== Proteins in photoreceptor outer segment-enriched fractions from adult zebrafish retina [1-340 of 1020] ==

Photoreceptor outer segments, the modified primary cilia where light is captured and converted into an electrical signal, were brushed off the flattened retinae of dark-adapted five-month-old zebrafish. They were then enriched on a sucrose density gradient. The fish were wild-type siblings serving as controls for a bbs1 mutant, which lacks a core subunit of the BBSome, a complex that helps traffic membrane proteins into cilia. Each sample pooled outer segments from several retinae.

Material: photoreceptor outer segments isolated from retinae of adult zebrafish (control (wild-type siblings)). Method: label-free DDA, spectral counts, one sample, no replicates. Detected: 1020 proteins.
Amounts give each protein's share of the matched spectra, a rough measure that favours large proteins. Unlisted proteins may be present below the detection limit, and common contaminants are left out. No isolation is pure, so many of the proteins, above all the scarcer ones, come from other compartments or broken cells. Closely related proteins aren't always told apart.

Guanine nucleotide-binding protein (G protein), alpha transducing activity polypeptide 1 (gnat1) [Q90WX6]: 1.9%; Phosphodiesterase (pde6c) [Q6P4P8]: 1%; ATP synthase subunit beta (atp5f1b) [A8WGC6]: 0.94%; Sodium/potassium-transporting ATPase subunit alpha (atp1a3b) [Q4KMK4]: 0.88%; ATP synthase subunit alpha (atp5fa1) [Q08BA1]: 0.88%; Phosphodiesterase (pde6a) [Q800E7]: 0.77%; Guanine nucleotide-binding protein subunit gamma (gngt1) [Q6PBN9]: 0.76%; Arrestin 3a, retinal (X-arrestin) isoform X1 (arr3a) [A0AC58GJK7]: 0.73%; Creatine kinase S-type, mitochondrial (ckmt2a) [A0A0R4IFJ7]: 0.69%; Guanine nucleotide-binding protein G(I)/G(S)/G(T) subunit beta-1 (gnb1) [Q6PH57]: 0.68%; creatine kinase (ckbb) [Q8AY63]: 0.66%; Isocitrate dehydrogenase (idh2) [Q7ZUP6]: 0.59%; Actin, cytoplasmic 2 (actbb) [Q7ZVF9]: 0.56%; Spectrin alpha chain, non-erythrocytic 1 (sptan1) [A0A8M9PQF2]: 0.55%; S-arrestin (saga) [Q6NUV2]: 0.5%; Guanine nucleotide-binding protein G(T) subunit alpha-2 isoform X1 (gnat2) [A0AC58G638]: 0.49%; Tubulin beta chain (tubb5) [Q6NW90]: 0.47%; NAD(P) transhydrogenase, mitochondrial isoform X1 (nnt) [A0AC58I8H8]: 0.45%; Guanine nucleotide-binding protein G(I)/G(S)/G(T) subunit beta-3b isoform X1 (gnb3b) [A0AC58HXX6]: 0.45%; G protein-coupled receptor kinase (grk1a) [Q1XHM0]: 0.41%; ADP/ATP translocase (slc25a5) [Q8JHI0]: 0.4%; Phosphorylase, glycogen, muscle b isoform X1 (pygmb) [A0AC58FYK6]: 0.38%; Tubulin alpha chain (si:ch211-114n24.6) [E7F244]: 0.38%; Recoverin a (rcvrna) [Q4V8S2]: 0.38%; ES1 protein, mitochondrial (es1) [Q90257]: 0.37%; Uncharacterized protein cngb1a isoform X1 (cngb1a) [A0A8M3AS70]: 0.36%; Aconitate hydratase, mitochondrial (aco2) [Q6PEI6]: 0.35%.
Clathrin heavy chain (cltca) [A0A286YAZ4]: 0.34%; Rhodopsin (rho) [P35359]: 0.33%; Creatine kinase S-type, mitochondrial isoform X2 (ckmt2b) [A0AC58JL81]: 0.32%; Pyruvate carboxylase (pcxa) [A0A0R4IFJ4]: 0.32%; Spectrin beta chain (sptbn1) [A0AB13A3L2]: 0.32%; Rod cGMP-specific 3',5'-cyclic phosphodiesterase subunit beta isoform X1 (pde6b) [A0AC58IAR7]: 0.3%; Glyceraldehyde-3-phosphate dehydrogenase 2 (gapdh-2) [Q5MJ86]: 0.3%; H(+)-transporting two-sector ATPase (atp6v1aa) [Q7SY46]: 0.3%; P-type phospholipid transporter (abca4b) [F1R045]: 0.3%; Fructose-bisphosphate aldolase C-B (aldocb) [Q8JH70]: 0.29%; Dihydropyrimidinase-related protein 2 (dpysl2a) [A0A8M1RM42]: 0.29%; Synaptosomal-associated protein 25-B (snap25b) [Q6PC54]: 0.28%; Vesicle-fusing ATPase (nsfa) [A0A8M9PEX3]: 0.28%; MICOS complex subunit MIC60 (immt) [Q6PFS4]: 0.28%; Rp1-like 1b (rp1l1b) [E7F542]: 0.28%; Rod outer segment membrane protein 1a isoform X1 (rom1a) [A0AC58JI60]: 0.27%; Syntaxin-binding protein 1 (stxbp1a) [A0A0R4IQM9]: 0.27%; Pyruvate dehydrogenase E1 subunit alpha 1a isoform X1 (pdha1a) [A0AC58JI97]: 0.26%; phosphopyruvate hydratase (eno1b) [Q6PC89]: 0.25%; Pyruvate dehydrogenase E1 component subunit beta (pdhb) [Q7T368]: 0.25%; Regulator of G-protein signaling 9a isoform X1 (rgs9a) [A0AC58IZN6]: 0.25%; Transketolase (tkta) [E7F8S4]: 0.25%; Citrate synthase, mitochondrial (cs) [Q7ZVY5]: 0.25%; Non-selective voltage-gated ion channel VDAC1 (vdac1) [Q6NWC1]: 0.24%; Heat shock cognate 71 kDa protein (hspa8) [Q90473]: 0.24%; Retinal guanylyl cyclase 1 isoform X1 (gucy2d) [A0AC58JH69]: 0.23%; 2-oxoglutarate dehydrogenase complex component E1 (ogdha) [A0A8M2BJT5]: 0.23%.
Malate dehydrogenase (mdh2) [Q7T334]: 0.23%; Retinal guanylyl cyclase 2 isoform X1 (gc2) [A0AC58FXA4]: 0.23%; Calcium-binding mitochondrial carrier protein Aralar1 (slc25a12) [Q6PFM3]: 0.23%; Rhodopsin kinase grk7a (grk7a) [Q49HM9]: 0.23%; Pyruvate kinase PKM isoform X2 (pkma) [A0AC58HSQ3]: 0.22%; Cellular retinaldehyde-binding protein b (rlbp1b) [Q6P027]: 0.22%; Non-selective voltage-gated ion channel VDAC2 (vdac2) [Q8AWD0]: 0.22%; dynamin GTPase (dnm1a) [A0AB32TV31]: 0.22%; Opsin-1, short-wave-sensitive 1 (opn1sw1) [Q9W6A9]: 0.22%; hexokinase (hk1) [Q7ZUM3]: 0.22%; Guanine nucleotide-binding protein subunit beta-5b (gnb5b) [Q6PBY0]: 0.22%; Synaptic vesicle membrane protein VAT-1 homolog (vat1) [Q8JFV8]: 0.22%; 14-3-3 protein epsilon (ywhae1) [Q7ZW20]: 0.22%; Stress-70 protein, mitochondrial (hspa9) [Q5XJ12]: 0.22%; Sodium/potassium-transporting ATPase subunit alpha (atp1a3a) [Q6P271]: 0.21%; Sodium/potassium-transporting ATPase subunit alpha-1b isoform X1 (atp1a1b) [A0AC58GEZ4]: 0.21%; Mitochondrial-processing peptidase subunit beta (uqcrc1) [Q6PBH6]: 0.21%; Aspartate aminotransferase, mitochondrial (got2a) [Q7SYK7]: 0.21%; ATP synthase subunit b (atp5pb) [Q5XJJ3]: 0.21%; Kinectin 1 (ktn1) [E7F049]: 0.21%; Acetyltransferase component of pyruvate dehydrogenase complex (dlat) [Q804C3]: 0.2%; Internexin neuronal intermediate filament protein, alpha a (inaa) [A2ATX5]: 0.2%; Propionyl-CoA carboxylase alpha chain, mitochondrial (pcca) [Q6DGE2]: 0.2%; Uncharacterized protein map1ab isoform X1 (map1ab) [A0AC58IY35]: 0.2%; Neural cell adhesion molecule 1a isoform X1 (ncam1a) [A0AB32TEP5]: 0.2%; Carbonic anhydrase (cahz) [Q92051]: 0.19%; L-lactate dehydrogenase B-A chain (ldhba) [Q9PVK4]: 0.19%.
10-formyltetrahydrofolate dehydrogenase (aldh1l2) [A0A8M1RK21]: 0.19%; glutamate dehydrogenase (glud1b) [Q6P3L9]: 0.19%; L-threonine ammonia-lyase (LOC100331665) [A0AC58H3C9]: 0.19%; NADH-ubiquinone oxidoreductase 75 kDa subunit, mitochondrial (ndufs1) [Q5RKM2]: 0.19%; Brain-type fatty acid-binding protein (fabp7a) [Q9I8N9]: 0.18%; Tubulin beta chain (tubb4b) [Q6P5M9]: 0.18%; Vacuolar proton pump subunit B (atp6v1ba) [Q8QHA7]: 0.18%; Elongation factor Tu (tufm) [Q5BJ17]: 0.18%; Calreticulin (calr) [F1Q8W8]: 0.18%; Recoverin (rcvrn2) [Q6PC38]: 0.18%; phosphopyruvate hydratase (eno1a) [A0A2R8Q1X2]: 0.18%; Polyubiquitin-C (si:ch211-202a12.4) [A0AC58JLK5]: 0.18%; Solute carrier family 12 member 5 isoform X1 (slc12a5a) [A0AC58JWE2]: 0.18%; Cytoplasmic dynein 1 heavy chain 1 (dync1h1) [Q2LEK1]: 0.18%; 60 kDa heat shock protein, mitochondrial (hspd1) [Q803B0]: 0.18%; Dihydrolipoyl dehydrogenase (dldh) [Q803L1]: 0.18%; ATP-dependent 6-phosphofructokinase (pfkpa) [A0AB32TIC1]: 0.17%; Plasma membrane calcium-transporting ATPase 3b isoform X1 (atp2b3b) [A0AC58IK22]: 0.17%; Cytochrome b-c1 complex subunit 2, mitochondrial (uqcrc2b) [Q6IQ59]: 0.17%; Arrestin 3b, retinal (X-arrestin) isoform X1 (arr3b) [A0AC58H749]: 0.17%; Triosephosphate isomerase B (tpi1b) [Q90XG0]: 0.17%; Retinoid isomerohydrolase (rpe65a) [Q6PBW5]: 0.17%; Heat shock protein HSP 90-beta (hsp90ab1) [O57521]: 0.17%; Apoptosis-inducing factor 1, mitochondrial (aifm1) [A0A8M2BCB6]: 0.17%; Malate dehydrogenase (mdh1aa) [A0A8M1P861]: 0.17%; Dihydropyrimidinase-related protein 1 (crmp1) [A0A8M2B701]: 0.17%; Solute carrier family 25 member 3 (slc25a3a) [Q6PC47]: 0.17%.
Delta-1-pyrroline-5-carboxylate dehydrogenase, mitochondrial (aldh4a1) [Q7SY23]: 0.16%; Solute carrier family 3 member 2b (slc3a2b) [Q6P3H9]: 0.16%; Heat shock protein 90, alpha (cytosolic), class A member 1, Tandem duplicate 2 (hsp90aa1.2) [Q5RG12]: 0.16%; aldehyde dehydrogenase (NAD(+)) (aldh2.1) [Q7SXU3]: 0.16%; Mitochondrial import receptor subunit TOM70 (tomm70a) [Q6PBY6]: 0.16%; G protein-coupled receptor kinase (grk1b) [Q49HN0]: 0.16%; Acetyl-CoA acetyltransferase, mitochondrial (acat1) [Q6AZA0]: 0.16%; Acbd7 protein (acbd7) [Q4V8S5]: 0.16%; Methylmalonate-semialdehyde/malonate-semialdehyde dehydrogenase [acylating], mitochondrial (aldh6a1) [Q6DHT4]: 0.16%; AP-2 complex subunit alpha (ap2a1) [A0AB32TP30]: 0.16%; Actinin, alpha 4 (actn4) [A0A8M9QH30]: 0.16%; Dynamin-like GTPase OPA1, mitochondrial (opa1) [Q5U3A7]: 0.16%; Glial fibrillary acidic protein (gfap) [Q58EE9]: 0.16%; ATP synthase peripheral stalk subunit OSCP, mitochondrial (atp5po) [Q6DRD1]: 0.16%; Peripherin-2 (prph2a) [Q66HW7]: 0.15%; Endoplasmic reticulum chaperone BIP (hspa5) [Q7SZD3]: 0.15%; Ras-related protein Rab-3 (rab3ab) [Q5RGB5]: 0.15%; Endoplasmin (hsp90b1) [Q7T3L3]: 0.15%; Nectin 1b (nectin1b) [B0JYH6]: 0.15%; Succinate--CoA ligase (sucla2) [Q6PBI0]: 0.15%; Glutamine synthetase (glula) [Q7T2P7]: 0.15%; Protein disulfide-isomerase (pdia3) [A0A8M1NXI0]: 0.15%; ATP synthase subunit d, mitochondrial (atp5pd) [Q6PC77]: 0.15%; Rab GDP dissociation inhibitor (gdi1) [A2AR68]: 0.15%; AFG3-like AAA ATPase 2 (afg3l2) [A9JRG9]: 0.15%; Syntaxin-1B (stx1b) [Q9I9P6]: 0.15%; Gephyrin (gphnb) [A0A8M9PSF7]: 0.14%.
Ornithine aminotransferase, mitochondrial isoform X1 (oat) [A0AC58GW67]: 0.14%; Dynamin-2 isoform X1 (dnm3b) [A0AC58H7K5]: 0.14%; glutathione transferase (gstm.1) [Q6PFJ6]: 0.14%; Transitional endoplasmic reticulum ATPase (vcp) [Q7ZU99]: 0.14%; Dihydrolipoyllysine-residue succinyltransferase component of 2-oxoglutarate dehydrogenase complex, mitochondrial (dlst) [Q7ZVL3]: 0.14%; ATP-citrate synthase (aclya) [A0A8M1N0U7]: 0.14%; Phosphoglycerate kinase (pgk1) [Q7ZV29]: 0.14%; Cytochrome c oxidase subunit 5A, mitochondrial (cox5aa) [Q4VBU7]: 0.14%; Dihydropyrimidinase-related protein 3 (dpysl3) [Q52PJ5]: 0.14%; Regulator of G-protein signaling 9-binding protein (si:ch73-167i17.6) [A0A8M2BH52]: 0.14%; Glucose-6-phosphate isomerase (gpia) [Q8QFU2]: 0.14%; Histone H4 (si:dkeyp-38h2.3) [Q0D294]: 0.14%; Retinal guanylyl cyclase 2 isoform X1 (gucy2f) [A0AC58H9Z6]: 0.14%; Solute carrier family 12 member 5b isoform X1 (slc12a5b) [A0A8M3B534]: 0.14%; Long-chain-fatty-acid--CoA ligase 6 (acsl6) [A0AC58IBQ5]: 0.14%; Clathrin coat assembly protein AP180 (snap91b) [A0A286Y9N9]: 0.14%; Sodium/potassium-transporting ATPase subunit alpha (atp1a1a.1) [Q9DGL6]: 0.14%; Complexin-3b (cplx3b) [D2K290]: 0.13%; Protein NDRG1a isoform X1 (ndrg1a) [A0AC58HZ95]: 0.13%; Succinyl-CoA:3-ketoacid-coenzyme A transferase (oxct1a) [Q6AZB2]: 0.13%; 4-aminobutyrate aminotransferase, mitochondrial isoform X1 (abat) [A0AC58IH31]: 0.13%; Calmodulin (calm1a) [Q6PI52]: 0.13%; Green-sensitive opsin-2 (opn1mw2) [Q8AYM8]: 0.13%; Glutathione S-transferase (gstp1.2) [Q9DDU5]: 0.13%; Sodium/potassium-transporting ATPase subunit beta (atp1b3b) [Q9DGI4]: 0.13%; Calretinin (calb2a) [Q6PC44]: 0.13%; Band 4.1-like protein 2 isoform X1 (wu:fi46h04) [A0AC58I782]: 0.13%.
Synaptotagmin-2 isoform X1 (syt2a) [A0AC58INT1]: 0.13%; Zgc:112161 (napba) [Q502J1]: 0.13%; Visinin-like 1b (vsnl1b) [Q5TZ35]: 0.13%; Sarcolemma associated protein b isoform X1 (slmapb) [A0A8M2B8Z6]: 0.13%; Villin-1 (vil1) [F1QVU3]: 0.13%; Superoxide dismutase (sod2) [Q6P980]: 0.13%; Collapsin response mediator protein 5.1 (dpysl5a) [Q52PJ7]: 0.13%; NAD-dependent malic enzyme, mitochondrial isoform X1 (me2) [A0AC58JIG3]: 0.13%; Synaptotagmin-1a isoform X1 (syt1a) [A0AC58J6B9]: 0.13%; Fructose-bisphosphate aldolase (aldoaa) [Q803Q7]: 0.13%; Cyclic nucleotide-gated channel subunit alpha 1b (cnga1b) [E7FE78]: 0.13%; Electrogenic aspartate/glutamate antiporter SLC25A13, mitochondrial isoform X1 (slc25a13) [A0AC58I1A9]: 0.13%; Aspartate aminotransferase (got2b) [Q7ZWF5]: 0.12%; Glutamine amidotransferase-like class 1 domain-containing protein 3, mitochondrial (gatd3) [F1QCN0]: 0.12%; Pyruvate dehydrogenase E1 component subunit alpha (pdha1b) [E7F9W7]: 0.12%; Fumarate hydratase, mitochondrial (fh) [Q7SX99]: 0.12%; Si:dkeyp-77h1.4 (si:dkeyp-77h1.4) [A0ACD6B6G4]: 0.12%; Peroxiredoxin-5 (prdx5) [Q502C8]: 0.12%; Synaptojanin-1 (synj1) [A0A8M2B1N6]: 0.12%; Sidoreflexin (sfxn3) [A1L257]: 0.12%; Collapsin response mediator protein 5.2 (dpysl5b) [Q52PJ8]: 0.12%; N-ethylmaleimide-sensitive factor attachment protein, beta b (napbb) [F1Q9P4]: 0.12%; Aspartate aminotransferase (got1) [Q7ZUW8]: 0.12%; Aminopeptidase (npepps) [A0A8M1NSE3]: 0.12%; Protein disulfide-isomerase (p4hb) [A0A0R4IPV5]: 0.12%; Cytochrome c1, heme protein, mitochondrial (cyc1) [Q3B7R0]: 0.12%; MAGUK p55 subfamily member 6b isoform X1 (pals2b) [A0A8M2BHB1]: 0.11%.
Elongation factor 1-alpha (eef1a) [Q92005]: 0.11%; Prominin 1 b isoform X1 (prom1b) [A0AC58H1V2]: 0.11%; Methylmalonyl-CoA mutase, mitochondrial (mmut) [A5D6S3]: 0.11%; NADH dehydrogenase [ubiquinone] flavoprotein 1, mitochondrial (ndufv1) [Q6AZA2]: 0.11%; Serine/threonine-protein phosphatase (ppp3cca) [A0A286YA34]: 0.11%; Succinate dehydrogenase [ubiquinone] flavoprotein subunit, mitochondrial (sdha) [Q7ZVF3]: 0.11%; Sodium/potassium-transporting ATPase subunit beta (atp1b2b) [Q90Z34]: 0.11%; Amphiphysin isoform X1 (amph) [A0A8M3AXC2]: 0.11%; Peroxiredoxin-6 (prdx6) [Q6PBK9]: 0.11%; Ubiquinol-cytochrome c reductase core protein 2a (uqcrc2a) [F1QJE0]: 0.11%; Potassium voltage-gated channel subfamily B member 2 (kcnb2a) [A0A8M2BAM8]: 0.11%; Reticulon (rtn1a) [Q4G5V7]: 0.11%; 14-3-3 protein theta (ywhaqb) [Q803M8]: 0.11%; Alpha-aminoadipic semialdehyde dehydrogenase isoform X1 (aldh7a1) [A0AC58GIV1]: 0.11%; Neurocalcin-delta B (ncaldb) [Q6AXL4]: 0.11%; Uncharacterized protein misp3 (misp3) [A0A8M1QUZ6]: 0.11%; Sidoreflexin (sfxn1) [Q6DC00]: 0.11%; Vimentin (vim) [Q9YHX5]: 0.11%; Succinate dehydrogenase [ubiquinone] iron-sulfur subunit, mitochondrial (sdhb) [A5PL98]: 0.11%; Microtubule-associated protein (map4l) [E7FBI2]: 0.11%; phosphopyruvate hydratase (eno2) [Q6GQM9]: 0.11%; Guanine nucleotide-binding protein G(o) subunit alpha (gnao1a) [F8W442]: 0.11%; Protein disulfide-isomerase (pdia7) [Q6NXB9]: 0.11%; Adipocyte fatty acid-binding protein (fabp4b) [Q503X5]: 0.11%; AP complex subunit beta (ap2b1) [Q6NYJ9]: 0.11%; glutaminase (glsa) [Q1LWI2]: 0.11%; Leucine-rich PPR motif-containing protein, mitochondrial (lrpprc) [A0A8N1TT16]: 0.11%.
Elongation factor 2b (eef2b) [Q6P3J5]: 0.11%; Thioredoxin-dependent peroxide reductase, mitochondrial (prdx3) [Q5BJB9]: 0.098%; V-type proton ATPase subunit E 1 (atp6v1e1b) [Q8JHH4]: 0.098%; Adenylyl cyclase-associated protein (cap1) [Q6YBS2]: 0.098%; Recoverin 3 (rcvrn3) [Q1LUD3]: 0.098%; Flotillin-1b isoform X1 (flot1b) [A0AC58HF97]: 0.098%; WD repeat domain 1 (wdr1) [Q7ZVQ3]: 0.098%; Prohibitin-2a isoform X1 (phb2a) [A0AC58GFD7]: 0.098%; Heterochromatin protein 1-binding protein 3 (hp1bp3) [A0A8M1NV21]: 0.098%; Prohibitin 1 isoform X1 (phb) [A0AC58IDC6]: 0.098%; Peroxiredoxin-1 (prdx2) [Q6DGJ6]: 0.098%; Ras-related protein rab7-like (zgc:100918) [Q641M4]: 0.098%; Phosducin (pdca) [F8W512]: 0.098%; 2-oxoglutarate dehydrogenase-like, mitochondrial (ogdhl) [E7FGK9]: 0.098%; Nucleolin (ncl) [F1R6L6]: 0.098%; Enoyl-CoA hydratase, mitochondrial (echs1) [Q7ZZ04]: 0.098%; Neural cell adhesion molecule 1b isoform X1 (ncam1b) [A0A8M3B0V3]: 0.098%; Septin (septin6) [A0A8M2BKJ6]: 0.098%; NADH dehydrogenase [ubiquinone] iron-sulfur protein 2, mitochondrial (ndufs2) [F1Q4N4]: 0.098%; Spectrin beta chain (sptbn2) [A0AB32TRJ9]: 0.098%; Regulator of G-protein signaling 9 (rgs9b) [Q6ZM84]: 0.098%; Flotillin (flot2b) [Q6PFT0]: 0.098%; Superoxide dismutase [Cu-Zn] (sod1) [O73872]: 0.098%; Histone H2B 3 (hist2h2l) [Q6PC60]: 0.098%; ADP-ribosylation factor (arf2b) [Q7ZUZ7]: 0.088%; Caveolae-associated protein 2a isoform X1 (cavin2a) [A0AC58GDR8]: 0.088%; ADP-ribosylation factor-like protein 3 (arl3l1) [Q6PC92]: 0.088%.
Apolipoprotein A-Ia (apoa1a) [O42363]: 0.088%; Complexin-4a (cplx4a) [Q08BK6]: 0.088%; Lamin-B2 (lmnb2) [B3DFN3]: 0.088%; transketolase (tktb) [Q6PHI8]: 0.088%; V-type proton ATPase subunit a (atp6v0a1b) [A0A8M3AYX3]: 0.088%; Synaptic vesicle glycoprotein 2A (sv2a) [E7F6Z2]: 0.088%; Heterogeneous nuclear ribonucleoprotein A/B (hnrnpaba) [Q6NYU8]: 0.088%; ATP synthase subunit gamma (atp5f1c) [A0A8M1P526]: 0.088%; Hydroxyacyl-coenzyme A dehydrogenase, mitochondrial (hadh) [Q6DI22]: 0.088%; Phosphoglycerate mutase (pgam1b) [B8A4H6]: 0.088%; Heterogeneous nuclear ribonucleoprotein A1a isoform X1 (hnrnpa1a) [A0A8M9QHJ0]: 0.088%; Guanine nucleotide-binding protein G(i) subunit alpha-2 (gnai2b) [Q7ZWI5]: 0.088%; Cytochrome c oxidase subunit 4 (cox4i1) [Q6TNV0]: 0.088%; Isobutyryl-CoA dehydrogenase, mitochondrial (acad8) [Q7ZYY0]: 0.088%; Sodium/potassium-transporting ATPase subunit beta (atp1b4) [E7F9R1]: 0.088%; GAD67 (gad1b) [Q7ZUS3]: 0.088%; Brain acid soluble protein 1 homolog (basp1) [Q1RM09]: 0.088%; Dihydropyrimidinase-related protein 4 isoform X1 (dpysl4) [A0A8M9Q8F2]: 0.088%; Amino acid transporter (slc1a2b) [A0A8N7UZX7]: 0.088%; Protein NipSnap homolog 2 (nipsnap2) [Q9PU58]: 0.088%; L-lactate dehydrogenase B-B chain (ldhbb) [Q6DGK2]: 0.088%; Protein bassoon isoform X1 (bsna) [A0AC58GCG4]: 0.088%; Solute carrier family 25 member 3 (slc25a3b) [Q7ZV45]: 0.088%; Neutral alpha-glucosidase AB (ganabb) [F1Q6Z9]: 0.088%; Opsin-1, short-wave-sensitive 2 (opn1sw2) [Q9W6A8]: 0.088%; Facilitated glucose transporter 1 (slc2a1a) [Q285P3]: 0.088%; glycine hydroxymethyltransferase (shmt2) [A9LDD9]: 0.088%.
Protein kinase C and casein kinase substrate in neurons 1a (pacsin1a) [A0A2R9YJM4]: 0.088%; Mitochondrial 2-oxoglutarate/malate carrier protein (slc25a11) [Q6IQ89]: 0.088%; Synaptosomal-associated protein 25-A (snap25a) [Q5TZ66]: 0.088%; NADH dehydrogenase [ubiquinone] 1 alpha subcomplex subunit 13 (ndufa13) [Q6PC49]: 0.088%; Sodium/potassium-transporting ATPase subunit beta (atp1b2a) [A0A8M9PKU7]: 0.088%; Acyl-protein thioesterase 2 isoform X1 (lypla2) [A0AC58HXN1]: 0.088%; Electron transfer flavoprotein subunit alpha (etfa) [Q7ZUS9]: 0.088%; Cytochrome c oxidase subunit (cox6b2) [Q7SXM1]: 0.088%; NADH dehydrogenase [ubiquinone] 1 alpha subcomplex subunit 10, mitochondrial (ndufa10) [Q6PBM0]: 0.088%; Serotransferrin (tfa) [B8JL43]: 0.088%; SH3 domain-containing GRB2-like 2a, endophilin A1 (sh3gl2a) [Q803T6]: 0.088%; Phosphatidylinositol 4,5-bisphosphate 5-phosphatase A (inpp5jb) [A0A8M1RLT2]: 0.088%; calcium/calmodulin-dependent protein kinase (camk2g1) [A0A8M2B2E6]: 0.088%; Electron transfer flavoprotein subunit beta (etfb) [Q7ZV76]: 0.078%; Guanylate cyclase activator 1C (guca1c) [Q8UUX9]: 0.078%; inorganic diphosphatase (ppa1b) [Q568N9]: 0.078%; Guanylate kinase (guk1b) [A0AB32U008]: 0.078%; 14-3-3 protein beta/alpha-A (ywhaba) [Q5PRD0]: 0.078%; Cytochrome c (cyc) [Q6IQM2]: 0.078%; NADH dehydrogenase [ubiquinone] 1 alpha subcomplex subunit 5 (ndufa5) [Q5BJA2]: 0.078%; Lamin-B1 isoform X1 (lmnb1) [A0AC58GIK1]: 0.078%; Glycerol-3-phosphate dehydrogenase (gpd1b) [Q7T1E0]: 0.078%; Rod outer segment membrane protein 1b (rom1b) [A0A8M1PID1]: 0.078%; MARCKS-related protein 1-B (marcksl1b) [Q6NWH2]: 0.078%; Propionyl-CoA carboxylase beta chain, mitochondrial (pccb) [Q6NWC8]: 0.078%; Fascin (fscn1a) [Q08C47]: 0.078%; Stathmin (stmn1b) [Q568Q7]: 0.078%.
T-complex protein 1 subunit beta (cct2) [Q6PBW6]: 0.078%; Gamma-aminobutyric acid receptor subunit beta-2 (gabrb2a) [A0A8M1N6N1]: 0.078%; Alpha-1,4 glucan phosphorylase (pygl) [Q5RKM9]: 0.078%; Heterogeneous nuclear ribonucleoprotein D-like isoform X1 (hnrnpdl) [A0AC58GJC7]: 0.078%; Cathepsin D (ctsd) [Q8AWD9]: 0.078%; 14-3-3 protein zeta/delta (ywhaz) [B8JLJ3]: 0.078%; Syntaxin-binding protein 1 (stxbp1b) [A2BGE0]: 0.078%; 2-oxoadipate dehydrogenase complex component E1 (dhtkd1) [Q5PRA2]: 0.078%; NADH dehydrogenase [ubiquinone] 1 alpha subcomplex subunit 9, mitochondrial (ndufa9a) [A8E515]: 0.078%; Cellular retinaldehyde-binding protein a (rlbp1a) [Q6PC74]: 0.078%; L-lactate dehydrogenase A chain (ldha) [Q9PVK5]: 0.078%; Calnexin (canx) [F1QKS4]: 0.078%; Calmegin (clgn) [Q08BY9]: 0.078%; Tyrosine--tRNA ligase, cytoplasmic (yars1) [Q6TGS6]: 0.078%; Alanine--tRNA ligase (aars1) [Q1LVL3]: 0.078%; isoleucine--tRNA ligase (iars2) [F1QUQ0]: 0.078%; Enolase-phosphatase E1 (si:ch211-137a8.4) [X1WH50]: 0.078%; non-specific serine/threonine protein kinase (ck2a1) [A0A8M2B6B1]: 0.078%; Syntaxin-3 (stx3a) [B8A651]: 0.078%; Hemoglobin subunit alpha (si:ch211-5k11.8) [Q6ZM17]: 0.078%; Oxidation resistance protein 1 (oxr1a) [A0A8M9PD70]: 0.078%; Drebrin (dbn1) [A0A8M3ALR8]: 0.078%; Cytochrome b-c1 complex subunit 7 (uqcrb) [Q4VBV1]: 0.078%; Tubulin beta chain (wu:fj33a08) [Q6PE34]: 0.078%; cAMP-dependent protein kinase type II-alpha regulatory subunit (prkar2aa) [A9C3T0]: 0.078%; Complement component 1 Q subcomponent-binding protein, mitochondrial (c1qbp) [F1R3F7]: 0.078%; Sodium-driven chloride bicarbonate exchanger isoform X1 (slc4a10a) [A0AC58GS41]: 0.078%.
Very long-chain specific acyl-CoA dehydrogenase, mitochondrial (acadvl) [A0AB32TU96]: 0.078%; Protein piccolo isoform X1 (pcloa) [A0AC58J9N3]: 0.078%; Rap1 GTPase-GDP dissociation stimulator 1-B (si:dkey-191g9.5) [A0ACD6B6S8]: 0.078%; 2-oxoisovalerate dehydrogenase subunit alpha (bckdha) [Q4VBU0]: 0.078%; Synapsin-1 (syn2b) [A0A0R4IJU5]: 0.078%; ADP/ATP translocase (slc25a6) [B0S730]: 0.078%; Glutathione peroxidase (gpx4b) [A0A8M1N743]: 0.078%; ATP synthase peripheral stalk subunit F6, mitochondrial (si:ch211-140m22.7) [A0A8M3B5K9]: 0.078%; Flotillin (flot1a) [Q7ZZ76]: 0.078%; RD3 domain-containing protein (wu:fk56e01) [A3KNK2]: 0.078%; 10 kDa heat shock protein, mitochondrial (hspe1) [Q6IQI7]: 0.078%; Cofilin-1 (cfl1) [Q6TH32]: 0.078%; Macrophage migration inhibitory factor (mif) [Q0ZBR7]: 0.068%; ATP synthase F(0) complex subunit e, mitochondrial (atp5mea) [A7YY99]: 0.068%; ATPase inhibitor B, mitochondrial (atp5if1b) [Q1LYB6]: 0.068%; Cytochrome c oxidase subunit 4 (cox4i2) [Q6PBL1]: 0.068%.

Phototransduction proteins rank highest, led by rod transducin alpha and cone PDE6, and also include other rod and cone transducin subunits, PDE6 catalytic subunits, cone and rod arrestins, rhodopsin kinase, recoverin and rhodopsin. The outer segment disc protein ROM1 and the ABCA4 flippase are also present. Mitochondrial proteins are also prominent, such as ATP synthase, mitochondrial creatine kinase and isocitrate dehydrogenase 2. They likely come from the mitochondria-packed inner segment that is carried over during isolation, so this is an enriched rather than pure outer segment fraction. Values are each protein's share of the sample's spectral counts, not absolute amounts.